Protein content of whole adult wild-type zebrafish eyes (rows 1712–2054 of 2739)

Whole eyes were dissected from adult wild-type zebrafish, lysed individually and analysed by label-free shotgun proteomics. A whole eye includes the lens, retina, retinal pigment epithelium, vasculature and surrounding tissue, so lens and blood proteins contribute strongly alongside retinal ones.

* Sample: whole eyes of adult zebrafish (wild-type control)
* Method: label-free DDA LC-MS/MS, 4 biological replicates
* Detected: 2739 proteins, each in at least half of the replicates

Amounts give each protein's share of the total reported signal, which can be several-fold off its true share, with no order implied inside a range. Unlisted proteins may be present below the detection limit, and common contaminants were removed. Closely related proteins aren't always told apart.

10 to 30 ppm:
* A0A2R8Q3A2, Purkinje cell protein 4
* abcf1, ATP-binding cassette, sub-family F (GCN20), member 1 [A3KPX2]
* acad8, Acyl-CoA dehydrogenase family, member 8 [Q7ZYY0]
* acad9, Acyl-CoA dehydrogenase family, member 9 [F1QIL6]
* actr10, Actin-related protein 10 [F1R008]
* ak2, Adenylate kinase 2, mitochondrial [A0A0F6PK88]
* ak4, Adenylate kinase 4, mitochondrial [Q6NUY0]
* aldh3a2b, Aldehyde dehydrogenase [E9QH31]
* ampd2b, AMP deaminase [B8JIS9]
* ampd3b, AMP deaminase [Q1LYD7]
* ap1m1, AP-1 complex subunit mu-1 [A0A0R4IRS1]
* apoea, Apolipoprotein Ea [Q503V2]
* arfip1, ADP-ribosylation factor-interacting protein 1 (arfaptin 1) [F1Q8M3]
* arl1, ADP-ribosylation factor-like 1 [Q6DGK1]
* atp6v1c1b, V-type proton ATPase subunit C 1-B [Q5XIY6]
* b2ml, Beta-2-microglobulin [F1R1W4]
* bbs1, Bardet-Biedl syndrome 1 [B3DFT2]
* bbs2, BBSome complex member BBS2 [Q98SP7]
* bbs4, Bardet-Biedl syndrome 4 [F1RBR9]
* bcat1, Branched-chain-amino-acid aminotransferase [Q5RHB8]
* bco2a, Beta-carotene oxygenase 2a [F1QU45]
* bhmt, Betaine--homocysteine S-methyltransferase 1 [A0A2R8PWR1]
* c3a.3, Complement component c3a, duplicate 3 [F1QX13]
* cab39l1, Calcium-binding protein 39,-like 1 [F1QQD3]
* cadpsb, Ca2+-dependent activator protein for secretion b [A0A2R8RK76]
* calb1, Calbindin [E9QJF8]
* camk2d1, Calcium/calmodulin-dependent protein kinase [A0A2U3TVF6]
* camk2d2, Calcium/calmodulin-dependent protein kinase [A0A0R4I9B3]
* camsap2a, Calmodulin-regulated spectrin-associated protein family, member 2a [A0A2R8RJ37]
* capn1b, Calpain 1, (mu/I) large subunit b [A5PMP1]
* capn9, Calpain 9 [F1RCJ4]
* cars1, Cysteinyl-tRNA synthetase [E7FGP2]
* cav1, Caveolin [Q6YLH9]
* cbx5, Chromobox homolog 5 (HP1 alpha homolog, Drosophila) [E9QFQ7]
* ccdc47, Coiled-coil domain-containing protein 47 [F1R3V8]
* cd99, CD99 molecule [B8A4U1]
* cd99l2, CD99 antigen-like protein 2 [A0A0H2UKE9]
* cfhl4, Complement factor H-like 4 [A0A2R8S036]
* ciapin1, Anamorsin [Q6AZB3]
* clec3a, C-type lectin domain-containing protein [A0A2R8Q4Q2]
* cmasa, N-acylneuraminate cytidylyltransferase A [Q0E671]
* cnga1a, Cyclic nucleotide-gated channel subunit alpha 1a [B8JHY6]
* col1a1a, Collagen, type I, alpha 1a [F1QJC9]
* copa, Coatomer subunit alpha [F1QDQ1]
* cope, Coatomer subunit epsilon [F1R7S1]
* coq9, Ubiquinone biosynthesis protein [A2AV34]
* coro1ca, Coronin-1C-A [B0R0D7]
* cplx3a, Complexin 3a [D2K289]
* cpsf6, Cleavage and polyadenylation specificity factor subunit 6 [Q6NWC6]
* crata, Carnitine O-acetyltransferase a [A2CF48]
* crip2l, Cysteine-rich protein 2-like [Q5TYR6]
* crkl, V-crk avian sarcoma virus CT10 oncogene homolog-like [Q6PH06]
* crygm2d12, Crystallin, gamma M2d12 [A0A2R8PYB7]
* cryl1, Crystallin, lambda 1 [B0UYA3]
* csnk2a2b, Casein kinase 2, alpha prime polypeptide b [E7FCZ6]
* cstf2, Cleavage stimulation factor, 3 pre-RNA, subunit 2 [A0A0R4I9I2]
* ctnnd1, Catenin (cadherin-associated protein), delta 1 [F1R6C8]
* ctsa, Carboxypeptidase [A0A0R4ILY1]
* cul5a, Cullin 5a [F1REN0]
* dclk2a, Doublecortin-like kinase 2a [A0A0G2L8W3]
* ddi2, Protein DDI1 homolog 2 [Q6TH22]
* ddx1, ATP-dependent RNA helicase DDX1 [F1R3T3]
* ddx5, RNA helicase [Q6NWH7]
* ddx6, RNA helicase [E7FD91]
* dhrs1, Dehydrogenase/reductase (SDR family) member 1 [Q6GQN9]
* dhrs13a.3, Dehydrogenase/reductase (SDR family) member 13a, duplicate 3 [F1R2W1]
* dhx9, RNA helicase [B0S6Z1]
* dkc1, H/ACA ribonucleoprotein complex subunit DKC1 [F1Q749]
* dlg3, Discs, large homolog 3 (Drosophila) [A0A2R8QP28]
* E7F0Q2, Family with sequence similarity 107 member A
* ehd2b, EH-domain containing 2 [Q6P3J7]
* eif2b2, Eukaryotic translation initiation factor 2B, subunit 2 beta [Q6NXC7]
* eif3g, Eukaryotic translation initiation factor 3 subunit G [Q6DRC4]
* eif4g1a, Eukaryotic translation initiation factor 4 gamma, 1a [B8JL46]
* emc2, ER membrane protein complex subunit 2 [Q6TGY8]
* eml4, Uncharacterized protein [A0A2R8Q8V9]
* engase, Cytosolic endo-beta-N-acetylglucosaminidase [A1L251]
* epcam, Epithelial cell adhesion molecule [B8JM11]
* eps15l1a, Uncharacterized protein [A0A2R8RHR6]
* fam136a, Protein FAM136A [Q6PBU0]
* fkbp1b, Peptidylprolyl isomerase [Q6PBJ1]
* ftr83, FinTRIM family, member 83 [A4IG09]
* gfm1, Elongation factor G, mitochondrial [Q08BB1]
* gna11a, Gna11 protein [B3DI16]
* gnai2b, Guanine nucleotide binding protein (G protein), alpha inhibiting activity polypeptide 2 [Q7ZWI5]
* gphna, Molybdopterin molybdenumtransferase [D3KYK7]
* gramd4b, GRAM domain-containing 4b [E7F6T2]
* grhpra, Glyoxylate reductase/hydroxypyruvate reductase a [Q7SZY8]
* gsk3ab, [Tau protein] kinase [Q9YH61]
* gsta.2, Glutathione transferase [F1QN63]
* gstk1, Glutathione S-transferase kappa [Q6DGU9]
* guca1c, Guanylate cyclase activator 1C [Q8UUX9]
* hacd2, Very-long-chain (3R)-3-hydroxyacyl-CoA dehydratase [B0V198]
* hgs, Hepatocyte growth factor-regulated tyrosine kinase substrate [E9QCS7]
* hsd17b12b, Very-long-chain 3-oxoacyl-CoA reductase-B [Q6QA33]
* hyou1, Hypoxia up-regulated protein 1 [F1QUW4]
* iars1, Isoleucyl-tRNA synthetase [F1QSY7]
* iars2, Isoleucyl-tRNA synthetase [F1QUQ0]
* ildr2, Immunoglobulin-like domain-containing receptor 2 [F1R600]
* ilk, Integrin-linked protein kinase [Q6PHD6]
* isoc1, Isochorismatase domain-containing protein 1 [Q08C33]
* isoc2, Isochorismatase domain-containing protein 2 [E9QEF1]
* ist1, IST1 homolog [F1R0S8]
* itga6b, Integrin, alpha 6b [A0A0R4IHK8]
* itgae.1, Integrin, alpha E, tandem duplicate 1 [X1WEX1]
* itgb1b.2, Integrin beta [Q19U09]
* kpna4, Importin subunit alpha [F1QEW3]
* lamc2, Laminin, gamma 2 [A0A0R4IL05]
* lgals3a, Lectin, galactoside-binding soluble 3a [F1R4W2]
* lonp1, Lon protease homolog, mitochondrial [A0A0R4IH79]
* lpp, LIM domain-containing preferred translocation partner in lipoma [F1QSX8]
* lrp1aa, Low density lipoprotein receptor-related protein 1Aa [A0A0H2UKL4]
* lrpap1, Low density lipoprotein receptor-related protein-associated protein 1 [A2BGU5]
* lrrc20, Leucine-rich repeat-containing 20 [A0A0R4IPB8]
* lzic, Protein LZIC [Q6DHH7]
* macrod1, Mono-ADP ribosylhydrolase 1 [F6PBM1]
* map1lc3b, Map1lc3b protein [Q7ZUD8]
* map2k2a, Mitogen-activated protein kinase kinase 2 [Q1LY62]
* mccc2, Methylcrotonoyl-CoA carboxylase 2 (beta) [A2BIN5]
* mcts1, Malignant T-cell-amplified sequence [F1R3X2]
* mrps36, Mitochondrial ribosomal protein S36 [A8WHV7]
* myl2a, Myosin regulatory light chain 2a [E7FG54]
* myl9b, Myosin, light chain 9b, regulatory [Q6NVA6]
* nap1l4a, Nucleosome assembly protein 1-like 4a [F8W244]
* ndufs8a, Complex I-23kD [Q6P0T0]
* ndufv2, NADH dehydrogenase [ubiquinone] flavoprotein 2, mitochondrial [Q6PBX8]
* negr1, Kilon [A0A4W4]
* niban2b, Niban apoptosis regulator 2b [A0A2R8QNZ4]
* npm1a, Nucleophosmin [E7FCU0]
* nrip2, Nuclear receptor-interacting protein 2 [B0S7J7]
* nt5c1aa, 5-nucleotidase, cytosolic IAa [A8E7I1]
* nucb1, Nucleobindin-1 [F1QLH9]
* nucb2a, Nucleobindin 2a [A0A1D5NSX4]
* nup62l, Nucleoporin 62-like [A0A2R8QTE7]
* ociad1, OCIA domain-containing protein 1 [Q6NYD7]
* olfml3a, Olfactomedin-like domain-containing protein [A0A2R8Q9B1]
* opcml, Opioid-binding protein/cell adhesion molecule-like [F1R350]
* ostf1, Osteoclast-stimulating factor 1 [A0A2R8QBW4]
* oxr1b, Oxidation resistance 1b [I3ISS4]
* pacsin2, Protein kinase C and casein kinase substrate in neurons 2 [A0A0R4IHF0]
* pals1a, Protein PALS1 [Q8JHF4]
* pcbd1, 4a-hydroxytetrahydrobiopterin dehydratase [Q6PBI6]
* pcbp2, Poly(rC)-binding protein 2 [A0A0R4IAP2]
* pepd, Peptidase D [A0A0G2KZA4]
* pfdn2, Prefoldin subunit 2 [Q1JPY6]
* pfdn4, Prefoldin subunit 4 [F1R0Z8]
* pfdn5, Pfdn5 protein [A9JT16]
* pgm2, Phosphoglucomutase 2 [Q6NYE3]
* pgp, Phosphoglycolate phosphatase [F1QGU0]
* pmelb, Premelanosome protein b [B8A520]
* ppifb, Peptidyl-prolyl cis-trans isomerase [F1QLH1]
* ppm1aa, Protein phosphatase, Mg2+/Mn2+-dependent, 1Aa [B8A4G3]
* ppm1f, Protein phosphatase, Mg2+/Mn2+-dependent, 1F [A2BE49]
* ppme1, Protein phosphatase methylesterase 1 [Q7ZV37]
* ppp1r1b, Protein phosphatase 1 regulatory subunit 1B [A0A0R4I9N8]
* ppp1r2, Protein phosphatase 1, regulatory (inhibitor) subunit 2 [Q6P0J0]
* ppp2r2ab, Serine/threonine-protein phosphatase 2A 55 kDa regulatory subunit B [A2BG80]
* ppp3ccb, Serine/threonine-protein phosphatase [A0A0R4IF09]
* prpf8, Pre-mRNA-processing factor 8 [A0A0R4J8E6]
* prpsap2, Phosphoribosyl pyrophosphate synthetase-associated protein 2 [Q803V2]
* prune, Prune exopolyphosphatase [E7F6P6]
* psmb2, Proteasome subunit beta [A0A0R4IWP3]
* psmd4b, 26S proteasome non-ATPase regulatory subunit 4 [Q561Y1]
* purba, Purine-rich element-binding protein Ba [A2BFY7]
* pxnb, Paxillin [E7F7U1]
* qars1, Glutaminyl-tRNA synthetase [B0UYD6]
* rab3aa, RAB3A, member RAS oncogene family [Q6DHJ2]
* rab3c, RAB3C, member RAS oncogene family [Q6DGH8]
* rab9a, RAB9A, member RAS oncogene family [Q0P458]
* rabep1, Rabaptin, RAB GTPase-binding effector protein 1 [A0A2R8RHT0]
* rad21a, Double-strand-break repair protein rad21 homolog A [Q6TEL1]
* rap2ab, RAP2A, member of RAS oncogene family b [B8JIV0]
* rbmx, RNA-binding motif protein, X chromosome [A0A171EBK3]
* rp1l1b, Rp1-like 1b [E7F542]
* rps28, 40S ribosomal protein S28 [X1WC82]
* rps6ka1, Ribosomal protein S6 kinase [A0A286YAW9]
* rps6ka3a, Ribosomal protein S6 kinase [B0R0M9]
* rsu1, Ras suppressor protein 1 [A0A0R4IKD0]
* rtraf, RNA transcription, translation and transport factor protein [F1QKI4]
* sae1, SUMO-activating enzyme subunit 1 [Q6IQS6]
* sardh, Sarcosine dehydrogenase [F1Q5K3]
* sephs1, Selenide, water dikinase 1 [Q7ZW38]
* sept15, Septin-7 [A0JMF4]
* sept7b, Septin-7 [F8W5J3]
* serpinf1, Serpin peptidase inhibitor, clade F (alpha-2 antiplasmin, pigment epithelium-derived factor), member 1 [Q66I20]
* serping1, Serpin peptidase inhibitor, clade G (C1 inhibitor), member 1 [B0V2R7]
* sf3b3, Splicing factor 3B subunit 3 [Q1LVE8]
* si:ch211-107o10.3, Si:ch211-107o10.3 [F1QCW3]
* si:ch211-113a14.18, Histone H1 [R4GEY3]
* si:ch211-207j7.2 [K7DY12]
* si:ch211-222l21.1 [A0A0R4IRN5]
* si:ch211-256m1.8, Isoaspartyl peptidase/L-asparaginase [E7FA20]
* si:ch211-286b5.5, Guanine nucleotide-binding protein subunit gamma [R4GE45]
* si:ch211-286o17.1, Si:ch211-286o17.1 [A0A0R4IT40]
* si:dkey-12e7.4, Si:dkey-12e7.4 [Q1LWF3]
* si:dkey-19e4.5, Aminoacyl-tRNA hydrolase [I3IT77]
* si:dkey-28b4.8, Calcium-transporting ATPase [F1Q7N8]
* si:dkey-46i9.1, Si:dkey-46i9.1 [A0A0R4ITV0]
* si:dkey-4e7.3, Si:dkey-4e7.3 [B0S739]
* si:dkey-56m19.5, Si:dkey-56m19.5 [A0A140LG11]
* si:dkey-96g2.1, Si:dkey-96g2.1 [X1WGQ3]
* slc12a5a, Solute carrier family 12 member 5a [X1WED4]
* slc16a1b, Monocarboxylate transporter 1 [Q7ZUL1]
* slc17a7a, MGC163045 protein [A3QK31]
* slc24a2, Solute carrier family 24 member 2 [E9QFG3]
* slc30a9, Proton-coupled zinc antiporter SLC30A9, mitochondrial [Q5PQZ3]
* slc4a10a, Anion exchange protein [A0A2R8RMV2]
* slc9a3r1a, Na(+)/H(+) exchange regulatory cofactor NHE-RF [A0A2R8Q534]
* snap25a, Synaptosomal-associated protein 25-A [Q5TZ66]
* snrpc, U1 small nuclear ribonucleoprotein C [Q8JGS0]
* snu13b, Ribonucloprotein [Q7ZV23]
* spra, Sepiapterin reductase [F1QWX4]
* sqor, Sulfide quinone oxidoreductase [F1QYT2]
* srp14, Signal recognition particle 14 kDa protein [Q4V9I5]
* srp72, Signal recognition particle subunit SRP72 [F1QDJ9]
* stam, Signal transducing adaptor molecule (SH3 domain and ITAM motif) 1 [A5PMY5]
* stx12, Syntaxin 12 [A5PMJ7]
* sult2st3, Sulfotransferase [A4FUP0]
* tdrd5, Tudor domain-containing protein 5 [Q1L981]
* timm8b, Mitochondrial import inner membrane translocase subunit [B3DGI9]
* tm6sf2, Transmembrane 6 superfamily member 2 [Q1LV23]
* tmem65, Transmembrane protein 65 [B3DHU2]
* tmx1, Thioredoxin-related transmembrane protein 1 [F1Q6B4]
* tprb, Nucleoprotein TPR [Q5RI09]
* tsc1b, TSC complex subunit 1b [E7FEJ0]
* tsn, Component 3 of promoter of RISC [Q4V9N1]
* uba3, NEDD8-activating enzyme E1 catalytic subunit [A0A2R8Q9W3]
* ube2d3, Ubiquitin-conjugating enzyme E2D 3 [Q7ZUR2]
* ube2ka, E2 ubiquitin-conjugating enzyme [F1QWM3]
* ube2nb, Ubiquitin-conjugating enzyme E2N-like [Q7T3F3]
* ubxn1, UBX domain-containing protein 1 [F1QTX4]
* ufd1l, Ubiquitin fusion degradation 1-like [Q6DRD5]
* ugp2a, UTP--glucose-1-phosphate uridylyltransferase [B8JMZ1]
* ugt1b1, UDP-glucuronosyltransferase [F1QEF1]
* utrn, Utrophin [A0A0H2UKN4]
* vps29, Vacuolar protein sorting-associated protein 29 [Q7ZV68]
* vps4b, Vesicle-fusing ATPase [A5WWM0]
* wdr7, Uncharacterized protein [A0A2R8QBE3]
* wtap, Female-lethal(2)D homolog [Q5SPA6]
* wu:fi12h07, Uncharacterized protein LOC550326 precursor [F1R9W6]
* xirp1, Xin actin-binding repeat-containing protein 1 [F8W4Z1]
* xpo1b, Exportin 1 (CRM1 homolog, yeast) b [E7FBU7]
* zgc:110319, NFU1 iron-sulfur cluster scaffold homolog, mitochondrial [B8A6A3]
* zgc:193505, Zgc:193505 [F1R9I5]
* zgc:92161, Uncharacterized protein LOC447817 [A0A0R4IXF5]
* zmpste24, CAAX prenyl protease [Q1LYB5]

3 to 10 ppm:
* abhd11, sn-1-specific diacylglycerol lipase ABHD11 [Q6DRD9]
* add2, Adducin 2 (beta) [A0A2R8QI45]
* adka, Adenosine kinase [A0A2R8Q0N1]
* afg3l2, AFG3-like AAA ATPase 2 [A9JRG9]
* akr1b1.1, Aldo-keto reductase family 1, member B1 (aldose reductase), tandem duplicate 1 [Q5TYY5]
* apoa4a, Apolipoprotein A-IV a [A0A0R4IU48]
* arf4a, ADP-ribosylation factor 4a [Q6DC20]
* arl8a, ADP-ribosylation factor-like 8A [F8W2P1]
* atp2a3, Calcium-transporting ATPase [A0A2R8QJH4]
* bgnb, Biglycan [A0A2R8RPA8]
* c3b.2, Complement component c3b, tandem duplicate 2 [A5PMP8]
* c4, Complement component 4 [A0A2R8RSM2]
* c6, C6 protein [Q6PFT2]
* c8a, Complement component 8, alpha polypeptide [F1R901]
* ccdc61, Coiled-coil domain-containing protein 61 [F1QJ08]
* celf3, CUGBP Elav-like family member 3 [Q9IBD1]
* chd4a, DNA helicase [F1QWV5]
* chmp4c, Charged multivesicular body protein 4c [Q6IQ73]
* clptm1, Cleft lip and palate transmembrane protein 1 homolog [A0A2R8Q2Y3]
* cnga3a, Cyclic nucleotide-gated channel subunit alpha 3a [A0A2R8QGC6]
* cngb1a, Cyclic nucleotide-gated channel subunit beta 1a [F1QZH8]
* cntn1b, Contactin 1b [F1R1C8]
* cops3, COP9 signalosome complex subunit 3 [Q6P2U9]
* coro1b, Coronin [F1Q728]
* crabp2a, Cellular retinoic acid-binding protein 2 [Q801Y4]
* cst14a.1, Cystatin 14a, tandem duplicate 1 [E7EYW5]
* ddx46, RNA helicase [A0A0R4IL10]
* dnajb11, DnaJ heat shock protein family (Hsp40) member B11 [Q6NYZ0]
* dnajc5ga, DnaJ (Hsp40) homolog, subfamily C, member 5 gamma a [U3JAA1]
* dync1i2a, Dynein, cytoplasmic 1, intermediate chain 2a [A0A286YAG4]
* edf1, Endothelial differentiation-related factor 1 homolog [Q6PBY3]
* eif1axa, Eukaryotic translation initiation factor 4C [Q5XJR0]
* eif2a, Eukaryotic translation initiation factor 2A [F1QYG1]
* eif2b3, Eukaryotic translation initiation factor 2B, subunit 3 gamma [Q7ZTY5]
* eif3ha, Eukaryotic translation initiation factor 3 subunit H-A [Q6AXJ2]
* eif3hb, Eukaryotic translation initiation factor 3 subunit H-B [Q5PR67]
* eif4a3, RNA helicase [A0A0R4IKW3]
* eif4ba, Eukaryotic translation initiation factor 4Ba [F1QAA4]
* ewsr1b, EWS RNA-binding protein 1b [Q803E3]
* fam114a2, Family with sequence similarity 114 member A2 [E9QJA6]
* fkbp16, Peptidylprolyl isomerase [F1QTJ8]
* fnta, Farnesyltransferase, CAAX box, alpha [A1L1V1]
* fstl5, Follistatin-like 5 [F1Q9M7]
* gars1, Diadenosine tetraphosphate synthetase [F1QUV7]
* gclm, GCS light chain [A8WHP4]
* gcsha, Glycine cleavage system H protein [F1QRR5]
* glsb, Glutaminase [B0S786]
* hnrnpk, Heterogeneous nuclear ribonucleoprotein K [A0A2R8Q139]
* hnrnpua, Heterogeneous nuclear ribonucleoprotein Ua [E7F3J2]
* hyi, Putative hydroxypyruvate isomerase [Q7T3H9]
* inpp5l, Inositol polyphosphate-5-phosphatase L [F1QTR0]
* klc1a, Kinesin light chain [F1QS14]
* lars1a, Leucyl-tRNA synthetase [E7F9F1]
* lgals3bp.1, Uncharacterized protein [F1Q6K5]
* lsm4, U6 snRNA-associated Sm-like protein LSm4 [Q6P6E4]
* lyz, Lysozyme [Q24JW2]
* macrod2, Mono-ADP ribosylhydrolase 2 [A0A140LGM4]
* map2, Microtubule-associated protein [Q498P5]
* mecp2, Methyl-CpG-binding protein 2 [A8WIP2]
* mri1, Methylthioribose-1-phosphate isomerase [A9JRE2]
* mtdha, Metadherin a [A0A2R8Q8I8]
* nit2, Omega-amidase NIT2 [Q4VBV9]
* ogdhb, Oxoglutarate (alpha-ketoglutarate) dehydrogenase b (lipoamide) [E7EZ05]
* osgep, tRNA N6-adenosine threonylcarbamoyltransferase [Q5RHZ6]
* plekhd1, Pleckstrin homology domain-containing, family D (with coiled-coil domains) member 1 [A0A2R8Q832]
* pmm2, Phosphomannomutase [Q7ZTZ3]
* pon2, Arylesterase [Q6NXA5]
* ppcs, Phosphopantothenoylcysteine synthetase [F1QLS7]
* ppp1cbl, Serine/threonine-protein phosphatase [A0A0R4IA80]
* rpia, Ribose-5-phosphate isomerase [B8JI15]
* sart3, Squamous cell carcinoma antigen recognized by T-cells 3 [Q6ZM52]
* sbf2, SET-binding factor 2 [A0A2R8PXC7]
* scamp5b, Secretory carrier-associated membrane protein [F1R1Z1]
* sccpdha.1, Saccharopine dehydrogenase a [Q6DHB9]
* scfd1, Sec1 family domain-containing 1 [B3DKI8]
* sec14l8, SEC14-like lipid-binding 8 [A2BIR0]
* sgta, Small glutamine-rich tetratricopeptide repeat (TPR)-containing, alpha [Q6NXA1]
* si:ch211-13c6.2, Si:ch211-13c6.2 [A0A2R8QFC4]
* si:ch211-173n18.3 [E7EZR9]
* slc12a7b, Solute carrier family 12 member 7b [E7FDX8]
* slc3a2a, Solute carrier family 3 member 2a [F1Q7L6]
* snd1, Staphylococcal nuclease domain-containing protein [Q5RGK8]
* snrpg, Small nuclear ribonucleoprotein G [F1QPY7]
* snx6, Sorting nexin [F8W5C6]
* ssuh2, Protein SSUH2 homolog [Q08C76]
* sult2st1, Sulfotransferase [F1QBS7]
* syap1, Synapse-associated protein 1 [F1R839]
* tagln3b, Transgelin 3b [E7F9Y7]
* tbcb, Tubulin folding cofactor B [A8DZJ0]
* thoc3, THO complex 3 [Q6AXK9]
* tmed9, Tmed9 protein [Q561X2]
* ttc7b, Tetratricopeptide repeat domain 7B [A0A0R4IH06]
* wu:fk54g04, Uncharacterized protein LOC564090 [B3DGQ8]
* ywhag2, 3-monooxygenase/tryptophan 5-monooxygenase activation protein, gamma polypeptide 2 [E7F354]
* zfr, Zinc finger RNA-binding protein [Q6PCR6]
* zgc:162816 [A0A0R4IJQ7]
* zgc:92027 [F1QMK6]